## ghrB – Glyoxylate/hydroxypyruvate reductase B in Escherichia coli

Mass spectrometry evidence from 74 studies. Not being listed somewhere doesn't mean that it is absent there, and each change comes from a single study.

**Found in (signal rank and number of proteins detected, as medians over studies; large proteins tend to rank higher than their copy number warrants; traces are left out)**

- cultured cells (Escherichia coli with Piromyces finnis) | #420 of 1600 (1 study)
- biofilm | #530 of 2100 (2 studies, 510 to 560)
- cultured cells | #500 of 1600 (65 studies, middle half 390 to 640)
- biofilm (Proteus mirabilis with Escherichia coli) | #1000 of 5300 (1 study)
- cultured cells (Escherichia coli with Escherichia phage hildybeyeler) | #710 of 2400 (1 study)
- cultured cells (Escherichia coli with Escherichia virus T7) | #770 of 2700 (1 study)
- biofilm (Proteus mirabilis with Escherichia coli with Enterococcus faecalis) | #1100 of 5700 (1 study)
- cultured cells (Escherichia coli with Eggerthella lenta) | #740 of 1300 (1 study)
- adhered cells | #680 of 1000 (1 study)
- SNU-C5 cells (Homo sapiens with Escherichia coli) | #5600 of 9100 (1 study)

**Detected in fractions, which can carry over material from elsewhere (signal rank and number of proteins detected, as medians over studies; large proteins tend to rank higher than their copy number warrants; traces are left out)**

- cultured cells, soluble fraction | #200 of 2100 (1 study)
- culture medium (Escherichia phage lambda with Escherichia coli) | #310 of 1500 (1 study)
- cultured cells, insoluble fraction | #610 of 2100 (1 study)

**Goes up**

- periplasmic hGH production (DsbA signal peptide) vs empty vector [Escherichia coli W3110 Δrha cells carrying a rhamnose-inducible expression vector, grown in LB]: 1.8-fold (n=3)
- periplasmic hGH production (PhoA signal peptide) vs empty vector [Escherichia coli W3110 Δrha cells carrying a rhamnose-inducible expression vector, grown in LB]: 1.7-fold (n=3)
- EPEC-1 infection (2 h) vs uninfected [human SNU-C5 colorectal cancer cells]: 23-fold (n=2)
- EPEC-2 infection (2 h) vs uninfected [human SNU-C5 colorectal cancer cells]: 19-fold (n=2)
- EPEC-1 TirAA infection (2 h) vs uninfected [human SNU-C5 colorectal cancer cells]: 27-fold (n=2)

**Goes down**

- 90 min outgrowth vs stationary phase (0 min) [Escherichia coli K-12 cells growing in LB]: 1.7-fold (n=2)
- miaA deletion vs wild type [extraintestinal pathogenic Escherichia coli strain UTI89 grown in LB to mid-log phase]: 2.1-fold (n=3)
- sdsR deletion vs wild type [Escherichia coli K-12 MG1655 cells grown in Gutnick minimal medium and nitrogen-starved for 24 h]: 1.6-fold (n=3)
- nitroxoline-resistant mutant M10 vs wild type [Escherichia coli ATCC 25922 grown to early stationary phase in Mueller-Hinton broth]: 2-fold (n=4)
- tusA deletion vs wild type [Escherichia coli BW25113 cells grown anaerobically in LB with nitrate]: 1.7-fold (n=3)
- mnmA deletion vs wild type [Escherichia coli BW25113 cells grown anaerobically in LB with nitrate]: 2.1-fold (n=3)
- K4M* strain vs K4e parental strain, during mevalonate production [engineered formatotrophic Escherichia coli K4 strains carrying the mevalonate pathway plasmid]: 2-fold (n=4)
- evolved K4Me1 vs K4e parental strain, during mevalonate production [engineered formatotrophic Escherichia coli K4 strains carrying the mevalonate pathway plasmid]: 2.1-fold (n=4)
- K4M* strain vs K4e parental strain [engineered formatotrophic Escherichia coli K4 strains]: 3.1-fold (n=3)
- evolved K4Me1 vs K4e parental strain [engineered formatotrophic Escherichia coli K4 strains]: 3.2-fold (n=3)
- evolved K4Me2 vs K4e parental strain [engineered formatotrophic Escherichia coli K4 strains]: 1.9-fold (n=3)
- glucose plus casamino acids vs glucose only, strain LY177 [Escherichia coli cells grown in M9 minimal medium]: 1.6-fold (n=3)